Title: Protein composition of Bombyx mori silkworm cocoon shells

Cocoon shells of the domesticated silk moth Bombyx mori, from both historical and contemporary European collections, were cut up and heated in detergent to extract their proteins. Cocoon silk consists of a fibroin core, made of heavy and light chains with fibrohexamerin, coated with sticky sericin proteins that glue the threads together. Smaller silk-gland secretions such as seroins and protease inhibitors are thought to protect the cocoon against microbes and predators.

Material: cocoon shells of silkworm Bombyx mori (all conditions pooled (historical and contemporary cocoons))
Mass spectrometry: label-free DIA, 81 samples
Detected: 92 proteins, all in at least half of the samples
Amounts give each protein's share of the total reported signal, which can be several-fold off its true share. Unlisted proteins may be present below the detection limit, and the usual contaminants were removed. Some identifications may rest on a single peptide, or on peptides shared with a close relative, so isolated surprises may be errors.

1. A0A8R2M074 (Sericin 1-like)  37%
2. Ser3 (Sericin 3)  29%
3. 101740726 (Osiris 9)  12%
4. ser1 (Sericin 1)  11%
5. 101741789 (Uncharacterized protein)  2%
6. P81902 (Trypsin inhibitor)  1%
7. 692598 (Seroin 1)  0.91%
8. A0A8R2AF64 (Fibrohexamerin-like)  0.76%
9. FIBL (Fibroin light chain)  0.72%
10. A0A8R2R270 (Uncharacterized protein)  0.62%
11. A0A8R1XH51 (Uncharacterized protein)  0.45%
12. A0A8R2R4Q9 (Zonadhesin-like)  0.44%
13. P25 (Fibrohexamerin)  0.37%
14. 100134929 (Carboxypeptidase inhibitor)  0.32%
15. FIBH (Fibroin heavy chain)  0.29%
16. 100038345 (Chitooligosaccharidolytic beta-N-acetylglucosaminidase)  0.27%
17. 100141431 (Carboxylic ester hydrolase)  0.24%
18. A0A8R2DNQ6 (Microvitellogenin-like)  0.19%
19. 101744069 (Alcohol dehydrogenase)  0.19%
20. A0A8R2G8D4 (Glucosylceramidase)  0.14%
21. A0A8R2AHC4 (Apolipophorins)  0.13%
22. A0A8R2R8H1 (TIL domain-containing protein)  0.13%
23. 732963 (Alcohol dehydrogenase)  0.12%
24. A0A8R2AGK3 (OV-16 antigen)  0.11%
25. Ser2 (Sericin 2)  0.085%
26. A0A8R2M3V9 (Glucose-methanol-choline oxidoreductase N-terminal domain-containing protein)  0.08%
27. A0A8R2R0C2 (Glucose-methanol-choline oxidoreductase N-terminal domain-containing protein)  0.077%
28. A0A8R1WGP3 (TIL domain-containing protein)  0.077%
29. A0A8R2MAB3 (BPTI/Kunitz inhibitor domain-containing protein)  0.076%
30. A0A8R2R196 (Myrosinase 1-like)  0.075%
31. A0A8R2R3E8 (Uncharacterized protein)  0.063%
32. A0A8R2M427 (Myrosinase 1-like)  0.056%
33. A0A8R2QY71 (Beta-glucuronidase)  0.045%
34. 100272192 (Serpin-28)  0.045%
35. 100134928 (Antennal binding protein)  0.043%
36. A0A8R2C942 (Fibrohexamerin-like)  0.04%
37. A0A8R2HRC7 (Trichohyalin-like)  0.04%
38. A0A8R2DMJ2 (Cuticle protein)  0.034%
39. A0A8R1WLE6 (EGF-like domain-containing protein)  0.034%
40. A0A8R2QSX2 (Alcohol dehydrogenase)  0.032%
41. 101744214 (Alcohol dehydrogenase)  0.03%
42. A0A8R2HSM6 (Cuticle protein)  0.03%
43. A0A8R2AMT3 (Lipase)  0.03%
44. A0A8R2HQ87 (Inosine/uridine-preferring nucleoside hydrolase domain-containing protein)  0.03%
45. Q9BLI9 (Cathepsin B)  0.028%
46. 692999 (Yellow-d)  0.028%
47. A0A8R2LXW0 (Sulfatase N-terminal domain-containing protein)  0.027%
48. A0A8R2AS38 (CN hydrolase domain-containing protein)  0.027%
49. an0895 (Juvenile hormone binding protein)  0.022%
50. A0A8R2QUI5 (EGF-like domain-containing protein)  0.022%
51. A0A8R2R3J1 (Uncharacterized protein)  0.02%
52. A0A8R2G820 (Uncharacterized protein)  0.019%
53. A0A8R2R9E0 (Myrosinase 1-like)  0.019%
54. A0A8R2M798 (N-acetylneuraminate lyase)  0.018%
55. A0A8R2G8Y8 (Uncharacterized protein)  0.017%
56. A0A8R2AQF0 (Alcohol dehydrogenase)  0.016%
57. A0A8R2HMQ9 (Myrosinase 1-like)  0.014%
58. A0A8R2AMY6 (Venom dipeptidyl peptidase 4)  0.014%
59. A0A8R1WLJ0 (Glucose-methanol-choline oxidoreductase N-terminal domain-containing protein)  0.014%
60. 778506 (Uncharacterized protein)  0.013%
61. 732949 (Ferritin)  0.012%
62. A0A8R2M4V7 (Microvitellogenin-like)  0.012%
63. A0A8R2LYH6 (Glucose-methanol-choline oxidoreductase N-terminal domain-containing protein)  0.012%
64. A0A8R2M7C5 (Fibrillin-2-like)  0.011%
65. 100101154 (Ecdysteroid-regulated 16 kDa protein)  0.011%
66. 100302607 (Beta-galactosidase)  0.011%
67. A0A8R2QVK0 (Alcohol dehydrogenase)  0.011%
68. A0A8R2HQ29 (Uncharacterized protein)  0.01%
69. A0A8R2M3Q6 (Venom serine protease 34)  0.0091%
70. A0A8R2LYB7 (Carboxylic ester hydrolase)  0.0081%
71. A0A8R1WLX4 (Mannosyl-oligosaccharide glucosidase)  0.0081%
72. A0A8R2HMU1 (Uncharacterized protein)  0.0077%
73. A0A8R1WKF2 (Serpin domain-containing protein)  0.0075%
74. A0A8R2R6G7 (EGF-like domain-containing protein)  0.0074%
75. A0A8R2QX72 (Uncharacterized protein)  0.0074%
76. A0A8R2ANA9 (Glucosylceramidase)  0.0066%
77. A0A8R1WJB6 (Carboxylic ester hydrolase)  0.0062%
78. A0A8R2LV58 (SHSP domain-containing protein)  0.0061%
79. A0A8R2AVF7 (Uncharacterized protein)  0.0054%
80. 101743953 (PI-PLC X domain-containing protein 1)  0.0046%
81. bcpi (BCP inhibitor)  0.0046%
82. A0A8R2C5E0 (Cysteine proteinase)  0.0043%
83. A0A8R2DNY0 (EndoU domain-containing protein)  0.0043%
84. 100861590 (Thrombospondin type-1 domain-containing protein 4-like protein)  0.0042%
85. Bmcce-1 (Carboxylic ester hydrolase)  0.0037%
86. A0A8R2GBU8 (Cytosolic beta-glucosidase)  0.0037%
87. 692644 (Serpin-4A)  0.0033%
88. A0A8R2DMH6 (Glucose-methanol-choline oxidoreductase N-terminal domain-containing protein)  0.0031%
89. A0A8R2R1Y6 (Glucose-methanol-choline oxidoreductase N-terminal domain-containing protein)  0.0025%
90. A0A8R2R065 (Glucose-methanol-choline oxidoreductase N-terminal domain-containing protein)  0.0024%
91. fmxg9M19 (Odorant binding protein)  0.0023%
92. A0A8R2AWR7 (Polypeptide N-acetylgalactosaminyltransferase)  0.0014%

Sericins lead the list, with sericin 1-like and sericin 3 far ahead of everything else and sericin 1 just behind Osiris 9, consistent with the gum coating on the outside of the fibres. The fibroin heavy and light chains rank much lower than their known bulk in silk would suggest; this likely reflects how poorly crystalline fibroin dissolves in detergent and how few tryptic peptides its repetitive sequence yields. Several protease inhibitors (trypsin inhibitor, carboxypeptidase inhibitor, TIL and Kunitz domain proteins, serpins) and seroin 1 also appear, matching the protective secretions deposited with the silk.